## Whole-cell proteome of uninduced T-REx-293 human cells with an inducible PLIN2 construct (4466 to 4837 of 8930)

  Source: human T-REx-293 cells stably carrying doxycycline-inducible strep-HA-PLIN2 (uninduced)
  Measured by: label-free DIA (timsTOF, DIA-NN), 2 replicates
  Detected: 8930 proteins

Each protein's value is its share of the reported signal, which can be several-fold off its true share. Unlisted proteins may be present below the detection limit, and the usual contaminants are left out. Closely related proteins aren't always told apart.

4466. Helicase-like transcription factor (HLTF) [32 ppm]
4467. Ceramide transfer protein (CERT1) [32 ppm]
4468. 12S rRNA N(4)-cytidine methyltransferase METTL15 (METTL15) [32 ppm]
4469. Cytoplasmic tRNA 2-thiolation protein 1 (CTU1) [32 ppm]
4470. Metal transporter CNNM4 (CNNM4) [32 ppm]
4471. Putative methyltransferase NSUN5C (NSUN5P2/NSUN5) [32 ppm]
4472. Mothers against decapentaplegic homolog 3 (SMAD3) [32 ppm]
4473. Cell division cycle 7-related protein kinase (CDC7) [32 ppm]
4474. Gem-associated protein 6 (GEMIN6) [32 ppm]
4475. Trophoblast glycoprotein (TPBG) [32 ppm]
4476. Histone acetyltransferase p300 (EP300) [32 ppm]
4477. DNA polymerase beta (POLB) [32 ppm]
4478. Tyrosine-protein kinase JAK1 (JAK1) [32 ppm]
4479. Proteasomal ATPase-associated factor 1 (PAAF1) [32 ppm]
4480. Disheveled-associated activator of morphogenesis 1 (DAAM1) [32 ppm]
4481. Coiled-coil domain-containing protein 22 (CCDC22) [32 ppm]
4482. Germinal-center associated nuclear protein (MCM3AP) [32 ppm]
4483. Rap guanine nucleotide exchange factor 1 (RAPGEF1) [32 ppm]
4484. RAF proto-oncogene serine/threonine-protein kinase (RAF1) [32 ppm]
4485. Guanylate cyclase soluble subunit beta-1 (GUCY1B1) [32 ppm]
4486. Deubiquitinating protein VCPIP1 (VCPIP1) [32 ppm]
4487. Tyrosine-protein phosphatase non-receptor type 2 (PTPN2) [31 ppm]
4488. Melanoma-associated antigen D2 (MAGED2) [31 ppm]
4489. Kelch-like protein 7 (KLHL7) [31 ppm]
4490. Tyrosine-protein kinase Fyn (FYN) [31 ppm]
4491. Large ribosomal subunit protein bL32m (MRPL32) [31 ppm]
4492. Small ribosomal subunit protein bS16m (MRPS16) [31 ppm]
4493. Copine-8 (CPNE8) [31 ppm]
4494. Progesterone-induced-blocking factor 1 (PIBF1) [31 ppm]
4495. Protein PALS1 (PALS1) [31 ppm]
4496. Calcium-transporting ATPase type 2C member 1 (ATP2C1) [31 ppm]
4497. Kinesin-like protein KIF1C (KIF1C) [31 ppm]
4498. Bromodomain adjacent to zinc finger domain protein 2B (BAZ2B) [31 ppm]
4499. SLAIN motif-containing protein 2 (SLAIN2) [31 ppm]
4500. HAUS augmin-like complex subunit 4 (HAUS4) [31 ppm]
4501. Protein tyrosine phosphatase type IVA 2 (PTP4A2) [31 ppm]
4502. Neutral amino acid transporter 9 (SLC38A9) [31 ppm]
4503. Syntaxin-binding protein 4 (STXBP4) [31 ppm]
4504. Disco-interacting protein 2 homolog C (DIP2C) [31 ppm]
4505. FUN14 domain-containing protein 1 (FUNDC1) [31 ppm]
4506. Syntaxin-10 (STX10) [31 ppm]
4507. Major facilitator superfamily domain-containing protein 10 (MFSD10) [31 ppm]
4508. Ufm1-specific protease 2 (UFSP2) [31 ppm]
4509. Mitochondrial import inner membrane translocase subunit Tim21 (TIMM21) [31 ppm]
4510. Protein argonaute-2 (AGO2) [31 ppm]
4511. Na(+)/H(+) exchange regulatory cofactor NHE-RF2 (NHERF2) [31 ppm]
4512. Acyl-coenzyme A diphosphatase FITM2 (FITM2) [31 ppm]
4513. Anaphase-promoting complex subunit 10 (ANAPC10) [31 ppm]
4514. CCR4-NOT transcription complex subunit 4 (CNOT4) [31 ppm]
4515. Polyribonucleotide 5'-hydroxyl-kinase Clp1 (CLP1) [31 ppm]
4516. Protein ARV1 (ARV1) [31 ppm]
4517. Sister chromatid cohesion protein DCC1 (DSCC1) [31 ppm]
4518. MAX gene-associated protein (MGA) [31 ppm]
4519. Protein-lysine N-trimethyltransferase SMYD5 (SMYD5) [31 ppm]
4520. Heat shock 70 kDa protein 12A (HSPA12A) [31 ppm]
4521. Gap junction alpha-1 protein (GJA1) [31 ppm]
4522. Tumor necrosis factor receptor superfamily member 10B (TNFRSF10B) [31 ppm]
4523. tRNA (guanine(37)-N(1))-methyltransferase (TRMT5) [31 ppm]
4524. Glucosaminyl-phosphatidylinositol-acyltransferase PIGW (PIGW) [31 ppm]
4525. Rho guanine nucleotide exchange factor 11 (ARHGEF11) [31 ppm]
4526. Exportin-4 (XPO4) [31 ppm]
4527. Glycylpeptide N-tetradecanoyltransferase 2 (NMT2) [31 ppm]
4528. 1-acyl-sn-glycerol-3-phosphate acyltransferase epsilon (AGPAT5) [31 ppm]
4529. Inhibitor of growth protein 4 (ING4) [31 ppm]
4530. Nidogen-1 (NID1) [31 ppm]
4531. FAST kinase domain-containing protein 3, mitochondrial (FASTKD3) [31 ppm]
4532. F-box only protein 9 (FBXO9) [31 ppm]
4533. Cytosolic iron-sulfur assembly component 2B (CIAO2B) [31 ppm]
4534. CUE domain-containing protein 2 (CUEDC2) [31 ppm]
4535. Transcriptional regulator QRICH1 (QRICH1) [31 ppm]
4536. FK506-binding protein 15 (FKBP15) [31 ppm]
4537. Mitochondrial fission regulator 1-like (MTFR1L) [31 ppm]
4538. Protein NPAT (NPAT) [31 ppm]
4539. Uncharacterized protein KIAA1671 (KIAA1671) [31 ppm]
4540. Iron-sulfur cluster assembly 2 homolog, mitochondrial (ISCA2) [31 ppm]
4541. GTP-binding protein Di-Ras1 (DIRAS1) [31 ppm]
4542. Switch-associated protein 70 (SWAP70) [31 ppm]
4543. Armadillo repeat-containing protein 10 (ARMC10) [31 ppm]
4544. THAP domain-containing protein 11 (THAP11) [31 ppm]
4545. COMM domain-containing protein 4 (COMMD4) [31 ppm]
4546. RWD domain-containing protein 1 (RWDD1) [31 ppm]
4547. FERM, ARHGEF and pleckstrin domain-containing protein 2 (FARP2) [31 ppm]
4548. Syntaxin-6 (STX6) [31 ppm]
4549. Rab GTPase-binding effector protein 2 (RABEP2) [31 ppm]
4550. Dihydropteridine reductase (QDPR) [31 ppm]
4551. Limb region 1 protein homolog (LMBR1) [31 ppm]
4552. Serine/Arginine-related protein 53 (RSRC1) [31 ppm]
4553. Protein strawberry notch homolog 1 (SBNO1) [31 ppm]
4554. Peroxisomal biogenesis factor 3 (PEX3) [31 ppm]
4555. N-sulphoglucosamine sulphohydrolase (SGSH) [31 ppm]
4556. NADPH-dependent 3-demethoxyubiquinone 3-hydroxylase, mitochondrial (COQ7) [31 ppm]
4557. Tetratricopeptide repeat protein 27 (TTC27) [31 ppm]
4558. ZZ-type zinc finger-containing protein 3 (ZZZ3) [31 ppm]
4559. Spermatogenesis-associated protein 33 (SPATA33) [31 ppm]
4560. Sperm-associated antigen 1 (SPAG1) [31 ppm]
4561. HEAT repeat-containing protein 6 (HEATR6) [31 ppm]
4562. DNA-binding protein SATB2 (SATB2) [31 ppm]
4563. General transcription factor IIH subunit 1 (GTF2H1) [31 ppm]
4564. HAUS augmin-like complex subunit 2 (HAUS2) [31 ppm]
4565. Calmodulin-regulated spectrin-associated protein 1 (CAMSAP1) [31 ppm]
4566. Peregrin (BRPF1) [31 ppm]
4567. Plasma alpha-L-fucosidase (FUCA2) [31 ppm]
4568. Retinol dehydrogenase 10 (RDH10) [31 ppm]
4569. Trafficking protein particle complex subunit 2 (TRAPPC2/TRAPPC2B) [31 ppm]
4570. T-complex protein 10A homolog 1 (TCP10L) [31 ppm]
4571. Protein disulfide-isomerase A5 (PDIA5) [31 ppm]
4572. ATP-dependent DNA helicase Q5 (RECQL5) [31 ppm]
4573. Apoptotic protease-activating factor 1 (APAF1) [30 ppm]
4574. Syndetin (VPS50) [30 ppm]
4575. Upstream stimulatory factor 1 (USF1/USF2) [30 ppm]
4576. Zinc finger protein 724 (ZNF724) [30 ppm]
4577. G2/mitotic-specific cyclin-B2 (CCNB2) [30 ppm]
4578. UPF0415 protein C7orf25 (C7orf25) [30 ppm]
4579. Methylated-DNA--protein-cysteine methyltransferase (MGMT) [30 ppm]
4580. Charged multivesicular body protein 3 (CHMP3) [30 ppm]
4581. Neutral amino acid transporter A (SLC1A4) [30 ppm]
4582. Conserved oligomeric Golgi complex subunit 4 (COG4) [30 ppm]
4583. Protein CASC3 (CASC3) [30 ppm]
4584. Alpha-parvin (PARVA) [30 ppm]
4585. WASH complex subunit 5 (WASHC5) [30 ppm]
4586. Cell cycle checkpoint protein RAD1 (RAD1) [30 ppm]
4587. Abl interactor 2 (ABI2) [30 ppm]
4588. Cystathionine gamma-lyase (CTH) [30 ppm]
4589. Serine/threonine-protein kinase MRCK beta (CDC42BPB) [30 ppm]
4590. Kelch domain-containing protein 4 (KLHDC4) [30 ppm]
4591. Coronin-1A (CORO1A) [30 ppm]
4592. Lys-63-specific deubiquitinase BRCC36 (BRCC3) [30 ppm]
4593. Mitotic deacetylase-associated SANT domain protein (MIDEAS) [30 ppm]
4594. Nitric oxide-associated protein 1 (NOA1) [30 ppm]
4595. Casein kinase I isoform gamma-3 (CSNK1G3) [30 ppm]
4596. Band 4.1-like protein 5 (EPB41L5) [30 ppm]
4597. CTTNBP2 N-terminal-like protein (CTTNBP2NL) [30 ppm]
4598. Liprin-alpha-1 (PPFIA1) [30 ppm]
4599. Transmembrane protein 41A (TMEM41A) [30 ppm]
4600. Metaxin-3 (MTX3) [30 ppm]
4601. PHD finger protein 23 (PHF23) [30 ppm]
4602. Integrator complex subunit 9 (INTS9) [30 ppm]
4603. Protein zwilch homolog (ZWILCH) [30 ppm]
4604. Coiled-coil domain-containing protein 85C (CCDC85C) [30 ppm]
4605. Solute carrier family 12 member 7 (SLC12A7) [30 ppm]
4606. MAGUK p55 subfamily member 7 (MPP7) [30 ppm]
4607. Phosphatidylglycerophosphatase and protein-tyrosine phosphatase 1 (PTPMT1) [30 ppm]
4608. Upstream stimulatory factor 2 (USF2) [30 ppm]
4609. Protein O-glucosyltransferase 3 (POGLUT3) [30 ppm]
4610. Zinc finger CCCH domain-containing protein 7A (ZC3H7A) [30 ppm]
4611. Ribosomal protein S6 kinase alpha-1 (RPS6KA1) [30 ppm]
4612. Protein O-mannose kinase (POMK) [30 ppm]
4613. tRNA-splicing endonuclease subunit Sen34 (TSEN34) [30 ppm]
4614. 2-oxoglutarate and iron-dependent oxygenase JMJD4 (JMJD4) [30 ppm]
4615. Protein phosphatase 1B (PPM1B) [30 ppm]
4616. Homeobox protein Hox-A10 (HOXA10) [30 ppm]
4617. RNA-binding region-containing protein 3 (RNPC3) [30 ppm]
4618. Protein cereblon (CRBN) [30 ppm]
4619. E3 ubiquitin-protein ligase TRIM11 (TRIM11) [30 ppm]
4620. Fibronectin type-III domain-containing protein 3A (FNDC3A) [30 ppm]
4621. Methionine--tRNA ligase, mitochondrial (MARS2) [30 ppm]
4622. Protein arginine N-methyltransferase 7 (PRMT7) [30 ppm]
4623. Mevalonate kinase (MVK) [30 ppm]
4624. Protein YIPF2 (YIPF2) [30 ppm]
4625. Chromatin modification-related protein MEAF6 (MEAF6) [30 ppm]
4626. Integrator complex subunit 10 (INTS10) [30 ppm]
4627. Dachshund homolog 1 (DACH1) [30 ppm]
4628. DnaJ homolog subfamily C member 17 (DNAJC17) [30 ppm]
4629. Transcription elongation factor, mitochondrial (TEFM) [30 ppm]
4630. Vang-like protein 1 (VANGL1) [30 ppm]
4631. Slit homolog 2 protein (SLIT2) [30 ppm]
4632. Lysine-specific demethylase 5A (KDM5A) [30 ppm]
4633. Tyrosine-protein kinase Lyn (LYN) [30 ppm]
4634. Histone deacetylase complex subunit SAP130 (SAP130) [30 ppm]
4635. Tyrosine-protein kinase Yes (YES1) [30 ppm]
4636. Active breakpoint cluster region-related protein (ABR) [30 ppm]
4637. cAMP-dependent protein kinase type I-beta regulatory subunit (PRKAR1B) [30 ppm]
4638. D-glucuronyl C5-epimerase (GLCE) [30 ppm]
4639. Phosphatidylinositol 4-kinase beta (PI4KB) [30 ppm]
4640. L-2-hydroxyglutarate dehydrogenase, mitochondrial (L2HGDH) [30 ppm]
4641. Plakophilin-4 (PKP4) [30 ppm]
4642. Protein lin-9 homolog (LIN9) [30 ppm]
4643. Neogenin (NEO1) [30 ppm]
4644. DNA-directed RNA polymerase II subunit RPB9 (POLR2I) [30 ppm]
4645. Histone-lysine N-methyltransferase SETD2 (SETD2) [30 ppm]
4646. Zinc finger CCCH-type with G patch domain-containing protein (ZGPAT) [30 ppm]
4647. Serine/threonine-protein kinase Nek7 (NEK7) [30 ppm]
4648. Serine/threonine-protein phosphatase 2A 55 kDa regulatory subunit B delta isoform (PPP2R2D) [30 ppm]
4649. Katanin p60 ATPase-containing subunit A1 (KATNA1) [30 ppm]
4650. TBC1 domain family member 10A (TBC1D10A) [30 ppm]
4651. C2 domain-containing protein 5 (C2CD5) [30 ppm]
4652. Muskelin (MKLN1) [30 ppm]
4653. BRCA1-A complex subunit RAP80 (UIMC1) [30 ppm]
4654. Ganglioside-induced differentiation-associated protein 1 (GDAP1) [30 ppm]
4655. Transcription termination factor 1 (TTF1) [30 ppm]
4656. Adaptin ear-binding coat-associated protein 1 (NECAP1) [30 ppm]
4657. Nucleoside diphosphate kinase homolog 7 (NME7) [30 ppm]
4658. Quinone oxidoreductase-like protein 1 (CRYZL1) [30 ppm]
4659. Protein kish-A (TMEM167A) [30 ppm]
4660. UAP56-interacting factor (FYTTD1) [30 ppm]
4661. Frataxin, mitochondrial (FXN) [30 ppm]
4662. Serine/threonine-protein phosphatase 2A 56 kDa regulatory subunit alpha isoform (PPP2R5A) [30 ppm]
4663. Glutamyl aminopeptidase (ENPEP) [29 ppm]
4664. Probable fibrosin-1 (FBRS) [29 ppm]
4665. Dual specificity mitogen-activated protein kinase kinase 7 (MAP2K7) [29 ppm]
4666. WD repeat and FYVE domain-containing protein 3 (WDFY3) [29 ppm]
4667. Probable RNA polymerase II nuclear localization protein SLC7A6OS (SLC7A6OS) [29 ppm]
4668. Cytosolic carboxypeptidase 1 (AGTPBP1) [29 ppm]
4669. BTB/POZ domain-containing protein 2 (BTBD2) [29 ppm]
4670. Probable glutathione peroxidase 8 (GPX8) [29 ppm]
4671. Coiled-coil domain-containing protein 82 (CCDC82) [29 ppm]
4672. AT-rich interactive domain-containing protein 1B (ARID1B) [29 ppm]
4673. CXXC-type zinc finger protein 1 (CXXC1) [29 ppm]
4674. TATA box-binding protein-like 1 (TBPL1) [29 ppm]
4675. SHC SH2 domain-binding protein 1 (SHCBP1) [29 ppm]
4676. Methyltransferase HEMK2 (HEMK2) [29 ppm]
4677. Methylcrotonoyl-CoA carboxylase subunit alpha, mitochondrial (MCCC1) [29 ppm]
4678. Myotubularin-related protein 12 (MTMR12) [29 ppm]
4679. Nuclear receptor corepressor 2 (NCOR2) [29 ppm]
4680. Twinkle mtDNA helicase (TWNK) [29 ppm]
4681. Intraflagellar transport protein 74 homolog (IFT74) [29 ppm]
4682. Tubulin alpha-1A chain (TUBA1A) [29 ppm]
4683. E3 ubiquitin-protein ligase RNF14 (RNF14) [29 ppm]
4684. Zinc finger protein 609 (ZNF609) [29 ppm]
4685. WD repeat-containing protein 20 (WDR20) [29 ppm]
4686. Transmembrane anterior posterior transformation protein 1 homolog (TAPT1) [29 ppm]
4687. Ras-related protein Ral-B (RALB) [29 ppm]
4688. CD99 antigen (CD99) [29 ppm]
4689. Mitochondrial mRNA pseudouridine synthase RPUSD3 (RPUSD3) [29 ppm]
4690. Zinc finger CCHC domain-containing protein 7 (ZCCHC7) [29 ppm]
4691. Upstream-binding protein 1 (UBP1) [29 ppm]
4692. Succinate dehydrogenase [ubiquinone] cytochrome b small subunit, mitochondrial (SDHD) [29 ppm]
4693. Signal transducing adapter molecule 2 (STAM2) [29 ppm]
4694. BCL-6 corepressor-like protein 1 (BCORL1) [29 ppm]
4695. Coiled-coil domain-containing protein 127 (CCDC127) [29 ppm]
4696. 52 kDa repressor of the inhibitor of the protein kinase (THAP12) [29 ppm]
4697. Dystrophin (DMD) [29 ppm]
4698. Protein FRA10AC1 (FRA10AC1) [29 ppm]
4699. HAUS augmin-like complex subunit 3 (HAUS3) [29 ppm]
4700. Dol-P-Glc:Glc(2)Man(9)GlcNAc(2)-PP-Dol alpha-1,2-glucosyltransferase (ALG10) [29 ppm]
4701. E3 ubiquitin-protein ligase RNF113A (RNF113A) [29 ppm]
4702. Homeobox protein Hox-D10 (HOXD10) [29 ppm]
4703. Serine hydrolase RBBP9 (RBBP9) [29 ppm]
4704. Vinexin (SORBS3) [29 ppm]
4705. Phosphorylase b kinase gamma catalytic chain, liver/testis isoform (PHKG2) [29 ppm]
4706. Cytochrome c oxidase assembly protein COX16 homolog, mitochondrial (COX16) [29 ppm]
4707. Endoplasmic reticulum aminopeptidase 1 (ERAP1) [29 ppm]
4708. Dual specificity protein kinase CLK3 (CLK3) [29 ppm]
4709. Serine/threonine-protein kinase N3 (PKN3) [29 ppm]
4710. Protein phosphatase EYA3 (EYA3) [29 ppm]
4711. Rab9 effector protein with kelch motifs (RABEPK) [29 ppm]
4712. Integrator complex subunit 1 (INTS1) [29 ppm]
4713. Tyrosyl-DNA phosphodiesterase 2 (TDP2) [29 ppm]
4714. Torsin-2A (TOR2A) [29 ppm]
4715. Protein MCM10 homolog (MCM10) [29 ppm]
4716. ADP-ribosylation factor-like protein 15 (ARL15) [29 ppm]
4717. Zinc finger MYM-type protein 1 (ZMYM1) [29 ppm]
4718. Nuclear transcription factor Y subunit gamma (NFYC) [29 ppm]
4719. Golgi-associated plant pathogenesis-related protein 1 (GLIPR2) [29 ppm]
4720. Golgi phosphoprotein 3-like (GOLPH3L) [29 ppm]
4721. N-acetylglucosamine-6-phosphate deacetylase (AMDHD2) [29 ppm]
4722. SH3 and PX domain-containing protein 2A (SH3PXD2A) [29 ppm]
4723. Signal transducer and activator of transcription 5A (STAT5A/STAT5B) [29 ppm]
4724. Zinc finger CCHC domain-containing protein 17 (ZCCHC17) [29 ppm]
4725. TRIO and F-actin-binding protein (TRIOBP) [29 ppm]
4726. Paired box protein Pax-6 (PAX6) [29 ppm]
4727. LIM domain-containing protein 1 (LIMD1) [29 ppm]
4728. 40S small subunit processome assembly factor 1 (FSAF1) [29 ppm]
4729. Transcription factor AP-4 (TFAP4) [29 ppm]
4730. Chromobox protein homolog 2 (CBX2) [29 ppm]
4731. CKLF-like MARVEL transmembrane domain-containing protein 4 (CMTM4) [29 ppm]
4732. Ras-related protein Rab-6B (RAB6B) [29 ppm]
4733. Protein CIP2A (CIP2A) [29 ppm]
4734. Lysosomal cobalamin transport escort protein LMBD1 (LMBRD1) [29 ppm]
4735. Mpv17-like protein 2 (MPV17L2) [29 ppm]
4736. Ubiquitin-conjugating enzyme E2 J1 (UBE2J1) [29 ppm]
4737. Unconventional myosin-Ie (MYO1E) [29 ppm]
4738. Polyamine-transporting ATPase 13A2 (ATP13A2) [29 ppm]
4739. Ataxin-7-like protein 3 (ATXN7L3) [29 ppm]
4740. Acylphosphatase-2 (ACYP2) [29 ppm]
4741. DNA-directed RNA polymerases I, II, and III subunit RPABC2 (POLR2F) [29 ppm]
4742. Coiled-coil domain-containing protein 97 (CCDC97) [29 ppm]
4743. Tubulin beta-3 chain (TUBB3) [29 ppm]
4744. Lipoma-preferred partner (LPP) [29 ppm]
4745. Vacuolar protein sorting-associated protein 53 homolog (VPS53) [29 ppm]
4746. Alpha-N-acetylglucosaminidase (NAGLU) [29 ppm]
4747. Protein kinase C and casein kinase substrate in neurons protein 1 (PACSIN1/PACSIN2) [29 ppm]
4748. V-type proton ATPase subunit F (ATP6V1F) [29 ppm]
4749. Solute carrier family 35 member F2 (SLC35F2) [29 ppm]
4750. ATP-binding cassette sub-family B member 6 (ABCB6) [29 ppm]
4751. Actin-binding protein WASF1 (WASF1) [29 ppm]
4752. Multivesicular body subunit 12A (MVB12A) [29 ppm]
4753. ATP-dependent translocase ABCB1 (ABCB1) [28 ppm]
4754. TAF6-like RNA polymerase II p300/CBP-associated factor-associated factor 65 kDa subunit 6L (TAF6L) [28 ppm]
4755. Acyl-coenzyme A thioesterase THEM4 (THEM4) [28 ppm]
4756. Lysophosphatidylcholine acyltransferase 2 (LPCAT2) [28 ppm]
4757. Pleckstrin homology domain-containing family A member 5 (PLEKHA5) [28 ppm]
4758. Histone-lysine N-methyltransferase NSD3 (NSD3) [28 ppm]
4759. Cytohesin-3 (CYTH3/CYTH1) [28 ppm]
4760. Serine/threonine-protein phosphatase 6 regulatory ankyrin repeat subunit C (ANKRD52) [28 ppm]
4761. NAD-dependent protein deacetylase sirtuin-1 (SIRT1) [28 ppm]
4762. Histone RNA hairpin-binding protein (SLBP) [28 ppm]
4763. PDZ and LIM domain protein 7 (PDLIM7) [28 ppm]
4764. Disks large homolog 3 (DLG3) [28 ppm]
4765. Dystrobrevin alpha (DTNA) [28 ppm]
4766. Protein MEMO1 (MEMO1) [28 ppm]
4767. Heme oxygenase 1 (HMOX1) [28 ppm]
4768. Plasminogen receptor (KT) (PLGRKT) [28 ppm]
4769. Lactadherin (MFGE8) [28 ppm]
4770. COMM domain-containing protein 3 (COMMD3) [28 ppm]
4771. PMS1 protein homolog 1 (PMS1) [28 ppm]
4772. Triple QxxK/R motif-containing protein (TRIQK) [28 ppm]
4773. Ral GTPase-activating protein subunit beta (RALGAPB) [28 ppm]
4774. Sodium- and chloride-dependent taurine transporter (SLC6A6) [28 ppm]
4775. Mediator of RNA polymerase II transcription subunit 18 (MED18) [28 ppm]
4776. Transmembrane protein 59 (TMEM59) [28 ppm]
4777. Cell division cycle-associated protein 2 (CDCA2) [28 ppm]
4778. RING finger and SPRY domain-containing protein 1 (RSPRY1) [28 ppm]
4779. G patch domain-containing protein 11 (GPATCH11) [28 ppm]
4780. MAP7 domain-containing protein 2 (MAP7D2) [28 ppm]
4781. Surfeit locus protein 2 (SURF2) [28 ppm]
4782. Junctophilin-1 (JPH1) [28 ppm]
4783. Transcription termination factor 3, mitochondrial (MTERF3) [28 ppm]
4784. Methyl-CpG-binding domain protein 2 (MBD2) [28 ppm]
4785. Synaptogyrin-1 (SYNGR1) [28 ppm]
4786. Putative protein-lysine deacylase ABHD14B (ABHD14B) [28 ppm]
4787. Acetoacetyl-CoA synthetase (AACS) [28 ppm]
4788. Small VCP/p97-interacting protein (SVIP) [28 ppm]
4789. Nuclear receptor subfamily 2 group C member 1 (NR2C1) [28 ppm]
4790. Probable RNA-binding protein EIF1AD (EIF1AD) [28 ppm]
4791. Histone deacetylase 3 (HDAC3) [28 ppm]
4792. GPN-loop GTPase 3 (GPN3) [28 ppm]
4793. Rab5 GDP/GTP exchange factor (RABGEF1) [28 ppm]
4794. Pyrroline-5-carboxylate reductase 3 (PYCR3) [28 ppm]
4795. Adhesion G protein-coupled receptor L2 (ADGRL2) [28 ppm]
4796. RNA polymerase II subunit A C-terminal domain phosphatase (CTDP1) [28 ppm]
4797. Tetraspanin-7 (TSPAN7) [28 ppm]
4798. SPRY domain-containing protein 7 (SPRYD7) [28 ppm]
4799. Mitochondrial amidoxime reducing component 2 (MTARC2) [28 ppm]
4800. Integrin alpha-7 (ITGA7) [28 ppm]
4801. Synaptic vesicle glycoprotein 2A (SV2A) [28 ppm]
4802. Syntaxin-18 (STX18) [28 ppm]
4803. Mothers against decapentaplegic homolog 5 (SMAD5) [28 ppm]
4804. Ribitol 5-phosphate transferase FKRP (FKRP) [28 ppm]
4805. SH3 domain-binding protein 4 (SH3BP4) [28 ppm]
4806. Heat shock 70 kDa protein 13 (HSPA13) [28 ppm]
4807. E3 ubiquitin-protein ligase RNF170 (RNF170) [28 ppm]
4808. Protein FAM91A1 (FAM91A1) [28 ppm]
4809. Methylglutaconyl-CoA hydratase, mitochondrial (AUH) [28 ppm]
4810. Striatin-interacting protein 1 (STRIP1) [28 ppm]
4811. MORC family CW-type zinc finger protein 3 (MORC3) [28 ppm]
4812. Transcription termination factor 1, mitochondrial (MTERF1) [28 ppm]
4813. Butyrophilin subfamily 2 member A1 (BTN2A1) [28 ppm]
4814. Transmembrane 9 superfamily member 1 (TM9SF1) [28 ppm]
4815. Mitogen-activated protein kinase kinase kinase kinase 4 (MAP4K4) [28 ppm]
4816. NBAS subunit of NRZ tethering complex (NBAS) [28 ppm]
4817. Myc proto-oncogene protein (MYC) [28 ppm]
4818. Retinoblastoma-associated protein (RB1) [28 ppm]
4819. Polyhomeotic-like protein 2 (PHC2) [28 ppm]
4820. REST corepressor 3 (RCOR3) [28 ppm]
4821. E3 ubiquitin-protein ligase Midline-1 (MID1) [28 ppm]
4822. UL16-binding protein 3 (ULBP3) [28 ppm]
4823. Ciliogenesis and planar polarity effector 1 (CPLANE1) [28 ppm]
4824. Mothers against decapentaplegic homolog 1 (SMAD1/SMAD5) [28 ppm]
4825. EGF domain-specific O-linked N-acetylglucosamine transferase (EOGT) [28 ppm]
4826. Protein transport protein Sec61 subunit alpha isoform 2 (SEC61A2) [28 ppm]
4827. Histone-lysine N-methyltransferase EHMT2 (EHMT2) [28 ppm]
4828. Cytosolic iron-sulfur assembly component 3 (CIAO3) [28 ppm]
4829. Uridine-cytidine kinase-like 1 (UCKL1) [28 ppm]
4830. Zinc finger protein 771 (ZNF771) [28 ppm]
4831. Centromere protein K (CENPK) [28 ppm]
4832. Tuberin (TSC2) [28 ppm]
4833. Transcriptional coactivator YAP1 (YAP1) [28 ppm]
4834. B-cell CLL/lymphoma 7 protein family member C (BCL7C) [27 ppm]
4835. Collagen alpha-1(XIV) chain (COL14A1) [27 ppm]
4836. Glutamyl-tRNA(Gln) amidotransferase subunit C, mitochondrial (GATC) [27 ppm]
4837. Protein C-mannosyl-transferase DPY19L1 (DPY19L1) [27 ppm]